## fliK Flagellar hook-length control protein FliK, Pseudomonas putida

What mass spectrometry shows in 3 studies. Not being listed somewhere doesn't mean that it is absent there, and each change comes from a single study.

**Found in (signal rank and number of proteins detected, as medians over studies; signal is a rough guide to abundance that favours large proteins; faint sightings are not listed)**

cultured cells [rank 1500 of 2600 (1 study)]

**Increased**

evolved strain LSM1 vs parental strain JE3692, both in high sugar mixture medium [cells of engineered Pseudomonas putida KT2440 strains]: quantified only in Evolved sugar mix (n=4)

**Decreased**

0.5 uM PQQ vs DMSO, start-phase culture [Pseudomonas putida KT2440 cells]: 1.6-fold (n=4)